**ChIRP-MS capture of the lncRNA HOTAIR versus LacZ control probes in human MCF7 breast cancer cells**

HOTAIR is a long non-coding RNA transcribed from the HOXC locus that is reported to bind the PRC2 and LSD1 chromatin-modifying complexes, and its overexpression is linked to metastasis in several cancers. In ChIRP-MS, cells are UV-crosslinked to fix RNA–protein contacts, the lysate is sonicated, and the endogenous RNA is pulled out with biotinylated antisense DNA probes on streptavidin beads. The bound proteins are then identified by mass spectrometry. Here HOTAIR probes were compared with a probe pool against the bacterial LacZ gene, which has no target in human cells.

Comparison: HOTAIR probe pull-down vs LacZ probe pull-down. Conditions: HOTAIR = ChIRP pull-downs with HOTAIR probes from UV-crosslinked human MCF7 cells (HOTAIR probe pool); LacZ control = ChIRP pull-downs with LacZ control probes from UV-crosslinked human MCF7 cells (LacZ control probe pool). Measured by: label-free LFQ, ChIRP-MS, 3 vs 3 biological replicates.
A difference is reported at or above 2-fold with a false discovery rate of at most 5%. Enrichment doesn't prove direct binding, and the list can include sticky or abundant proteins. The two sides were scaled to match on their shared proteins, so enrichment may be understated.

Of 124 proteins tested, 17 were enriched.

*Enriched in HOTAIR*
Gene	Protein	Fold	Same direction in
MRPL37	Large ribosomal subunit protein mL37	200x	3/3
LRPPRC	Leucine-rich PPR motif-containing protein, mitochondrial	12x	3/3
BANF1	Barrier-to-autointegration factor	2.6x	3/3

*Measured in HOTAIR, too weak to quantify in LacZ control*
Gene	Protein name	Replicates detected
MRPL2	Large ribosomal subunit protein uL2m	3/3
MRPL21	Large ribosomal subunit protein bL21m	3/3
MRPL43	Large ribosomal subunit protein mL43	3/3
MRPL15	Large ribosomal subunit protein uL15m	3/3
MRPL44	Large ribosomal subunit protein mL44	3/3
MRPL4	Large ribosomal subunit protein uL4m	3/3
MRPL41	Large ribosomal subunit protein mL41	3/3
MRPL42	Large ribosomal subunit protein mL42	3/3
MRPL28	Large ribosomal subunit protein bL28m	3/3
MRPL27	Large ribosomal subunit protein bL27m	3/3
MRPL3	Large ribosomal subunit protein uL3m	3/3
TSFM	Elongation factor Ts, mitochondrial	3/3
MRPL49	Large ribosomal subunit protein mL49	3/3
MRPL22	Large ribosomal subunit protein uL22m	3/3

Most of the proteins enriched with HOTAIR are components of the large (39S) subunit of the mitochondrial ribosome, joined by the mitochondrial RNA-binding protein LRPPRC and the mitochondrial elongation factor Ts (TSFM). This points to a shared mitochondrial translation theme rather than to chromatin regulators: the classic HOTAIR partners PRC2 and LSD1 were not detected. Because capture was done from whole crosslinked lysate, the mitoribosome association shows co-purification and does not by itself establish where in the cell, or why, HOTAIR contacts these proteins.